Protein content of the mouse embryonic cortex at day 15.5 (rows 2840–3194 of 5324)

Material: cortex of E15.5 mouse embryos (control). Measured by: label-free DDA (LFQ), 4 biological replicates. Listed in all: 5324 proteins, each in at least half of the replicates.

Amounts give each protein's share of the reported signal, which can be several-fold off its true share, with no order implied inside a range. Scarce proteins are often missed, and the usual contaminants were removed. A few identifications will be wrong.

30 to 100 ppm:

| symbol | protein |
| --- | --- |
| Abhd10 | Palmitoyl-protein thioesterase ABHD10, mitochondrial |
| Abraxas2 | BRISC complex subunit Abraxas 2 |
| Acsl3 | Fatty acid CoA ligase Acsl3 |
| Acss2 | Acetyl-coenzyme A synthetase, cytoplasmic |
| Adgrg1 | Adhesion G-protein coupled receptor G1 |
| Agap3 | Arf-GAP with GTPase, ANK repeat and PH domain-containing protein 3 |
| Akap12 | A-kinase anchor protein 12 |
| Aldh9a1 | 4-trimethylaminobutyraldehyde dehydrogenase |
| Amdhd2 | N-acetylglucosamine-6-phosphate deacetylase |
| Ankmy2 | Ankyrin repeat and MYND domain-containing protein 2 |
| Ap1s1 | AP-1 complex subunit sigma-1A |
| Ap3b1 | AP-3 complex subunit beta-1 |
| Apoe | Apolipoprotein E |
| Arid1b | AT-rich interactive domain-containing protein 1B |
| Arl2bp | ADP-ribosylation factor-like protein 2-binding protein |
| Astn1 | Astrotactin-1 |
| Ate1 | Arginyl-tRNA--protein transferase 1 |
| Atp13a1 | Endoplasmic reticulum transmembrane helix translocase |
| B3glct | Beta-1,3-glucosyltransferase |
| Babam2 | BRISC and BRCA1-A complex member 2 |
| Bccip | BRCA2 and CDKN1A-interacting protein |
| Bcl11b | B-cell lymphoma/leukemia 11B |
| Blvra | Biliverdin reductase A |
| Bop1 | Ribosome biogenesis protein BOP1 |
| Brsk2 | Serine/threonine-protein kinase BRSK2 |
| Cacna2d1 | Voltage-dependent calcium channel subunit alpha-2/delta-1 |
| Camk4 | Calcium/calmodulin-dependent protein kinase type IV |
| Camsap3 | Calmodulin-regulated spectrin-associated protein 3 |
| Cbx5 | Chromobox protein homolog 5 |
| Cd2bp2 | CD2 antigen cytoplasmic tail-binding protein 2 |
| Cdc42bpb | Serine/threonine-protein kinase MRCK beta |
| Cdk11b | Cyclin-dependent kinase 11B |
| Cdk17 | Cyclin-dependent kinase 17 |
| Celsr2 | Cadherin EGF LAG seven-pass G-type receptor 2 |
| Cfap36 | Cilia- and flagella-associated protein 36 |
| Chmp2a | Charged multivesicular body protein 2a |
| Chmp6 | Charged multivesicular body protein 6 |
| Clmp | CXADR-like membrane protein |
| Clvs1 | Clavesin-1 |
| Cmip | C-Maf-inducing protein |
| Coasy | Bifunctional coenzyme A synthase |
| Col18a1 | Collagen alpha-1(XVIII) chain |
| Commd2 | COMM domain-containing protein 2 |
| Comt | Catechol O-methyltransferase |
| Coro7 | Coronin-7 |
| Cpd | Carboxypeptidase D |
| Cpsf1 | Cleavage and polyadenylation specificity factor subunit 1 |
| Crebbp | Histone lysine acetyltransferase CREBBP |
| Crot | Peroxisomal carnitine O-octanoyltransferase |
| Csnk1d | Casein kinase I isoform delta |
| Ctdp1 | RNA polymerase II subunit A C-terminal domain phosphatase |
| Ctps2 | CTP synthase 2 |
| Ctr9 | RNA polymerase-associated protein CTR9 homolog |
| Ctsl | Procathepsin L |
| Cttnbp2 | Cortactin-binding protein 2 |
| Cuedc2 | CUE domain-containing protein 2 |
| Dbr1 | Lariat debranching enzyme |
| Dcaf1 | DDB1- and CUL4-associated factor 1 |
| Ddx27 | Probable ATP-dependent RNA helicase DDX27 |
| Ddx50 | ATP-dependent RNA helicase DDX50 |
| Ddx56 | Probable ATP-dependent RNA helicase DDX56 |
| Diaph1 | Protein diaphanous homolog 1 |
| Dkc1 | H/ACA ribonucleoprotein complex subunit DKC1 |
| Dlg3 | Disks large homolog 3 |
| Dmxl2 | DmX-like protein 2 |
| Dnajc3 | DnaJ homolog subfamily C member 3 |
| Dnajc5 | DnaJ homolog subfamily C member 5 |
| Dnm1 | Dynamin-1 |
| Dpf1 | Zinc finger protein neuro-d4 |
| Dpm1 | Dolichol-phosphate mannosyltransferase subunit 1 |
| Dpy19l1 | Protein C-mannosyl-transferase DPY19L1 |
| Dync2h1 | Cytoplasmic dynein 2 heavy chain 1 |
| Dyrk1a | Dual specificity tyrosine-phosphorylation-regulated kinase 1A |
| Ebna1bp2 | Probable rRNA-processing protein EBP2 |
| Edc3 | Enhancer of mRNA-decapping protein 3 |
| Eef1akmt1 | EEF1A lysine methyltransferase 1 |
| Ehmt2 | Histone-lysine N-methyltransferase EHMT2 |
| Eif2b5 | Translation initiation factor eIF2B subunit epsilon |
| Ep400 | E1A-binding protein p400 |
| Epha3 | Ephrin type-A receptor 3 |
| Etfdh | Electron transfer flavoprotein-ubiquinone oxidoreductase, mitochondrial |
| Evi5l | Ecotropic viral integration site 5 like |
| Exosc6 | Exosome complex component MTR3 |
| Fam120b | Constitutive coactivator of peroxisome proliferator-activated receptor gamma |
| Fam193a | Protein FAM193A |
| Fam241b | Protein FAM241B |
| Fbrsl1 | Fibrosin-like 1 |
| Fbxo30 | F-box only protein 30 |
| Fbxw11/Btrc | F-box/WD repeat-containing protein 11 |
| Fdxr | NADPH:adrenodoxin oxidoreductase, mitochondrial |
| Fiz1 | Flt3-interacting zinc finger protein 1 |
| Foxk1 | Forkhead box protein K1 |
| Foxk2 | Forkhead box protein K2 |
| Frmd4a | FERM domain-containing protein 4A |
| Fyn | Tyrosine-protein kinase Fyn |
| Galnt2 | Polypeptide N-acetylgalactosaminyltransferase 2 |
| Gbe1 | 1,4-alpha-glucan-branching enzyme |
| Gbf1 | Golgi-specific brefeldin A-resistance guanine nucleotide exchange factor 1 |
| Gcc2 | GRIP and coiled-coil domain-containing protein 2 |
| Gclc | Glutamate--cysteine ligase catalytic subunit |
| Gins4 | DNA replication complex GINS protein SLD5 |
| Gmds | GDP-mannose 4,6 dehydratase |
| Gpkow | G-patch domain and KOW motifs-containing protein |
| Gpx7 | Glutathione peroxidase 7 |
| Grb10 | Growth factor receptor-bound protein 10 |
| Grwd1 | Glutamate-rich WD repeat-containing protein 1 |
| Gtf3c2 | General transcription factor 3C polypeptide 2 |
| Gtf3c3 | General transcription factor IIIC, polypeptide 3 |
| Hbs1l | HBS1-like protein |
| Heatr3 | HEAT repeat-containing protein 3 |
| Hectd1 | E3 ubiquitin-protein ligase HECTD1 |
| Herc4 | Probable E3 ubiquitin-protein ligase HERC4 |
| Hexim1 | Protein HEXIM1 |
| Hmg20a | High mobility group protein 20A |
| Homer1 | Homer protein homolog 1 |
| Hs1bp3 | HCLS1-binding protein 3 |
| Ighg2b | Immunoglobulin heavy constant gamma 2B |
| Iglon5 | IgLON family member 5 |
| Ints5 | Integrator complex subunit 5 |
| Iqsec1 | IQ motif and SEC7 domain-containing protein 1 |
| Irf2bp2 | Interferon regulatory factor 2-binding protein 2 |
| Jakmip1 | Janus kinase and microtubule-interacting protein 1 |
| Jmjd6 | Bifunctional arginine demethylase and lysyl-hydroxylase JMJD6 |
| Kcnab2 | Voltage-gated potassium channel subunit beta-2 |
| Kidins220 | Kinase D-interacting substrate of 220 kDa |
| Kifbp | KIF-binding protein |
| Kng1 | Kininogen-1 |
| Lamp1 | Lysosome-associated membrane glycoprotein 1 |
| Lemd3 | Inner nuclear membrane protein Man1 |
| Leo1 | RNA polymerase-associated protein LEO1 |
| Lmf2 | Lipase maturation factor 2 |
| Lnpk | Endoplasmic reticulum junction formation protein lunapark |
| Lpcat1 | Lysophosphatidylcholine acyltransferase 1 |
| M6pr | Cation-dependent mannose-6-phosphate receptor |
| Maco1 | Macoilin |
| Mad1l1 | Mitotic spindle assembly checkpoint protein MAD1 |
| Maoa | Amine oxidase [flavin-containing] A |
| Map6 | Microtubule-associated protein 6 |
| Mapk8ip3 | C-Jun-amino-terminal kinase-interacting protein 3 |
| Med10 | Mediator of RNA polymerase II transcription subunit 10 |
| Med22 | Mediator of RNA polymerase II transcription subunit 22 |
| Mettl16 | RNA N(6)-adenosine-methyltransferase METTL16 |
| Mfap1b/Mfap1a | Microfibrillar-associated protein 1B |
| Mical1 | [F-actin]-monooxygenase MICAL1 |
| Mien1 | Migration and invasion enhancer 1 |
| Morf4l1 | Mortality factor 4-like protein 1 |
| Mpc2 | Mitochondrial pyruvate carrier 2 |
| Mrpl13 | Large ribosomal subunit protein uL13m |
| Mrpl23 | Large ribosomal subunit protein uL23m |
| Mrpl27 | Large ribosomal subunit protein bL27m |
| Mrpl3 | Large ribosomal subunit protein uL3m |
| Mrpl39 | Large ribosomal subunit protein mL39 |
| Mrpl45 | Large ribosomal subunit protein mL45 |
| Mrps17 | Small ribosomal subunit protein uS17m |
| Mrps22 | Small ribosomal subunit protein mS22 |
| Mtor | Serine/threonine-protein kinase mTOR |
| Napg | Gamma-soluble NSF attachment protein |
| Ncoa1 | Nuclear receptor coactivator 1 |
| Nek9 | Serine/threonine-protein kinase Nek9 |
| Nelfcd | Negative elongation factor D |
| Neurod2 | Neurogenic differentiation factor 2 |
| Nherf1 | Na(+)/H(+) exchange regulatory cofactor NHE-RF1 |
| Nit1 | Deaminated glutathione amidase |
| Nln | Neurolysin, mitochondrial |
| Nme7 | Nucleoside diphosphate kinase homolog 7 |
| Nmt2 | Glycylpeptide N-tetradecanoyltransferase 2 |
| Nosip | Nitric oxide synthase-interacting protein |
| Nsg1 | Neuronal vesicle trafficking-associated protein 1 |
| Nufip2 | FMR1-interacting protein NUFIP2 |
| Nup85 | Nuclear pore complex protein Nup85 |
| Nxn | Nucleoredoxin |
| Obsl1 | Obscurin-like protein 1 |
| Osbpl9 | Oxysterol-binding protein-related protein 9 |
| Otud6b | Deubiquitinase OTUD6B |
| Oxa1l | Mitochondrial inner membrane protein OXA1L |
| P33monox | Putative monooxygenase p33MONOX |
| Pald1 | Paladin |
| Parn | Poly(A)-specific ribonuclease PARN |
| Patz1 | POZ (BTB) and AT hook-containing zinc finger 1 |
| Pbrm1 | Protein polybromo-1 |
| Pck2 | Phosphoenolpyruvate carboxykinase [GTP], mitochondrial |
| Pde2a | cGMP-dependent 3',5'-cyclic phosphodiesterase |
| Pde4dip | Myomegalin |
| Pdlim1 | PDZ and LIM domain protein 1 |
| Phc2 | Polyhomeotic-like protein 2 |
| Phf24 | PHD finger protein 24 |
| Phldb1 | Pleckstrin homology-like domain family B member 1 |
| Pi4kb | Phosphatidylinositol 4-kinase beta |
| Pigs | GPI-anchor transamidase component PIGS |
| Pik3ca | Phosphatidylinositol 4,5-bisphosphate 3-kinase catalytic subunit alpha isoform |
| Plbd2 | Putative phospholipase B-like 2 |
| Plec | Plectin |
| Plxnb1 | Plexin-B1 |
| Polr2g | DNA-directed RNA polymerase II subunit RPB7 |
| Polr2l | DNA-directed RNA polymerases I, II, and III subunit RPABC5 |
| Ppfia3 | Liprin-alpha-3 |
| Ppic | Peptidyl-prolyl cis-trans isomerase C |
| Ppil2 | RING-type E3 ubiquitin-protein ligase PPIL2 |
| Ppp1r12a | Protein phosphatase 1 regulatory subunit 12A |
| Ppp4r3b | Serine/threonine-protein phosphatase 4 regulatory subunit 3B |
| Prmt3 | Protein arginine N-methyltransferase 3 |
| Ptgfrn | Prostaglandin F2 receptor negative regulator |
| Ptrhd1 | Putative peptidyl-tRNA hydrolase PTRHD1 |
| Q9CRC3 | UPF0235 protein C15orf40 homolog |
| Rab23 | Ras-related protein Rab-23 |
| Rab6b | Ras-related protein Rab-6B |
| Rab9a | Ras-related protein Rab-9A |
| Raf1 | RAF proto-oncogene serine/threonine-protein kinase |
| Ralgapb | Ral GTPase-activating protein subunit beta |
| Ranbp9 | Ran-binding protein 9 |
| Rbbp5 | Retinoblastoma-binding protein 5 |
| Rbm15 | RNA-binding protein 15 |
| Rbm33 | RNA-binding protein 33 |
| Rbmx | RNA-binding motif protein, X chromosome |
| Rchy1 | RING finger and CHY zinc finger domain-containing protein 1 |
| Rdh11 | Retinol dehydrogenase 11 |
| Rdh13 | Retinol dehydrogenase 13 |
| Rhot1 | Mitochondrial Rho GTPase 1 |
| Rnf113a2 | Ring finger protein 113A2 |
| Rpl39 | Large ribosomal subunit protein eL39 |
| Rraga/Rragb | Ras-related GTP-binding protein A |
| Rsrc2 | Arginine/serine-rich coiled-coil protein 2 |
| Rwdd4 | RWD domain-containing protein 4 |
| Rybp | RING1 and YY1-binding protein |
| S100a11 | Protein S100-A11 |
| Sap30 | Histone deacetylase complex subunit SAP30 |
| Sbf1 | Myotubularin-related protein 5 |
| Scamp2 | Secretory carrier-associated membrane protein 2 |
| Scamp3 | Secretory carrier-associated membrane protein 3 |
| Scnm1 | Sodium channel modifier 1 |
| Serpina1b | Alpha-1-antitrypsin 1-2 |
| Serpina6 | Corticosteroid-binding globulin |
| Serpinb6 | Serpin B6 |
| Sgtb | Small glutamine-rich tetratricopeptide repeat-containing protein beta |
| Sh3glb2 | Endophilin-B2 |
| Sin3b | Paired amphipathic helix protein Sin3b |
| Sirpa | Tyrosine-protein phosphatase non-receptor type substrate 1 |
| Slc25a13 | Electrogenic aspartate/glutamate antiporter SLC25A13, mitochondrial |
| Slc35a4 |  |
| Slc44a1 | Choline transporter-like protein 1 |
| Slc44a2 | Choline transporter-like protein 2 |
| Smarca2 | SWI/SNF-related matrix-associated actin-dependent regulator of chromatin subfamily A member 2 |
| Smndc1 | Survival of motor neuron-related-splicing factor 30 |
| Snf8 | Vacuolar-sorting protein SNF8 |
| Son | Protein SON |
| Spats2 | Spermatogenesis-associated serine-rich protein 2 |
| Specc1 | Cytospin-B |
| Spin1 | Spindlin-1 |
| Sqstm1 | Sequestosome-1 |
| Srp19 | Signal recognition particle 19 kDa protein |
| Ssr1 | Translocon-associated protein subunit alpha |
| Stx16 | Syntaxin-16 |
| Taok1 | Serine/threonine-protein kinase TAO1 |
| Tbc1d15 | TBC1 domain family member 15 |
| Tbcc | Tubulin-specific chaperone C |
| Thra/Thrb | Thyroid hormone receptor alpha |
| Thyn1 | Thymocyte nuclear protein 1 |
| Timm29 | Mitochondrial import inner membrane translocase subunit Tim29 |
| Tle4/Tle1 | Transducin-like enhancer protein 4 |
| Tlk2 | Serine/threonine-protein kinase tousled-like 2 |
| Tmem132a | Transmembrane protein 132A |
| Tmem165 | Putative divalent cation/proton antiporter TMEM165 |
| Tmem209 | Transmembrane protein 209 |
| Tor1aip2 | Torsin-1A-interacting protein 2 |
| Trappc11 | Trafficking protein particle complex subunit 11 |
| Trappc6b | Trafficking protein particle complex subunit 6B |
| Trappc8 | Trafficking protein particle complex 8 |
| Trip13 | Pachytene checkpoint protein 2 homolog |
| Trmt5 | tRNA (guanine(37)-N(1))-methyltransferase |
| Trrap | Transformation/transcription domain-associated protein |
| Tsr1 | Pre-rRNA-processing protein TSR1 homolog |
| Tubgcp3 | Gamma-tubulin complex component 3 |
| Ubp1 | Upstream-binding protein 1 |
| Ubxn2b | UBX domain-containing protein 2B |
| Ugdh | UDP-glucose 6-dehydrogenase |
| Unk | RING finger protein unkempt homolog |
| Usp11 | Ubiquitin carboxyl-terminal hydrolase 11 |
| Usp24 | Ubiquitin carboxyl-terminal hydrolase 24 |
| Vma22 | Vacuolar ATPase assembly protein VMA22 |
| Vps26c | Vacuolar protein sorting-associated protein 26C |
| Wac | WW domain-containing adapter protein with coiled-coil |
| Wapl | Wings apart-like protein homolog |
| Yipf4 | Protein YIPF4 |
| Zc3h14 | Zinc finger CCCH domain-containing protein 14 |
| Zc3hc1 | Zinc finger C3HC-type protein 1 |
| Zfr | Zinc finger RNA-binding protein |
| Zfta | Zinc finger translocation-associated protein |
| Zmat2 | Zinc finger matrin-type protein 2 |
| Zmym2 | Zinc finger MYM-type protein 2 |
| Znf330 | Zinc finger protein 330 |
| Zswim8 | Zinc finger SWIM domain-containing protein 8 |

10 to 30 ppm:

| symbol | protein name |
| --- | --- |
| 2410002F23Rik | RIKEN cDNA 2410002F23 gene |
| Acbd3 | Golgi resident protein GCP60 |
| Anapc7 | Anaphase-promoting complex subunit 7 |
| Ank3 | Ankyrin 3, epithelial |
| Ankrd17 | Ankyrin repeat domain-containing protein 17 |
| Atcay | Caytaxin |
| Cmss1 | Protein CMSS1 |
| Dcp1a | mRNA-decapping enzyme 1A |
| Dcun1d5 | DCN1-like protein 5 |
| Dlg2 | Disks large homolog 2 |
| Dnajc24 | DnaJ homolog subfamily C member 24 |
| Elp4 | Elongator complex protein 4 |
| Exoc5 | Exocyst complex component 5 |
| Fam76b | Protein FAM76B |
| Gar1 | H/ACA ribonucleoprotein complex subunit 1 |
| Gng7 | Guanine nucleotide-binding protein G(I)/G(S)/G(O) subunit gamma-7 |
| Hecw1 | E3 ubiquitin-protein ligase HECW1 |
| Hivep2 | Transcription factor HIVEP2 |
| Inpp4a | Inositol polyphosphate-4-phosphatase type I A |
| Med24 | Mediator of RNA polymerase II transcription subunit 24 |
| Mia3 | Transport and Golgi organization protein 1 homolog |
| Mprip | Myosin phosphatase Rho-interacting protein |
| Mrpl43 | Large ribosomal subunit protein mL43 |
| Mrto4 | mRNA turnover protein 4 homolog |
| Nanp | N-acylneuraminate-9-phosphatase |
| Nelfb | Negative elongation factor B |
| Nup107 | Nuclear pore complex protein Nup107 |
| Pcm1 | Pericentriolar material 1 protein |
| Pkn2 | Serine/threonine-protein kinase N2 |
| Ppfia1 | Ppfia1 protein |
| Ppp6r2 | Serine/threonine-protein phosphatase 6 regulatory subunit 2 |
| Prkaa1 | 5'-AMP-activated protein kinase catalytic subunit alpha-1 |
| Prkaca | cAMP-dependent protein kinase catalytic subunit alpha |
| Prp4k | Serine/threonine-protein kinase PRP4 homolog |
| Prxl2b | Prostamide/prostaglandin F synthase |
| Psmg4 | Proteasome assembly chaperone 4 |
| Ptpn12 | Tyrosine-protein phosphatase non-receptor type 12 |
| Q6PIU9 | Uncharacterized protein FLJ45252 homolog |
| Rab4b | Ras-related protein Rab-4B |
| Rangrf | Ran guanine nucleotide release factor |
| Rbm7 | RNA-binding protein 7 |
| Relch | RAB11-binding protein RELCH |
| Rfc1 | Replication factor C subunit 1 |
| Rrm2 | Ribonucleoside-diphosphate reductase subunit M2 |
| Sap18 | Histone deacetylase complex subunit SAP18 |
| Selenos | Selenoprotein S |
| Sgf29 | SAGA-associated factor 29 |
| Smg1 | Serine/threonine-protein kinase SMG1 |
| Ssr3 | Translocon-associated protein subunit gamma |
| Sstr2 | Somatostatin receptor type 2 |
| Synj1 | Synaptojanin-1 |
| Tm9sf4 | Transmembrane 9 superfamily member 4 |
| Tmem9b/Tmem9 | Transmembrane protein 9B |
| Trafd1 | TRAF-type zinc finger domain-containing protein 1 |
| Trmt61a | tRNA (adenine(58)-N(1))-methyltransferase catalytic subunit TRMT61A |
| Tsc22d3 | TSC22 domain family protein 3 |
| Ube2f/Ube2fb | NEDD8-conjugating enzyme UBE2F |
| Ube2g2 | Ubiquitin-conjugating enzyme E2 G2 |
| Vps33b | Vacuolar protein sorting-associated protein 33B |
| Wdr13 | WD repeat-containing protein 13 |
| Wdr26 | WD repeat-containing protein 26 |
| Ybx3 | Y-box-binding protein 3 |
| Zfp37 | Zinc finger protein 37 |
| Zgpat | Zinc finger CCCH-type with G patch domain-containing protein |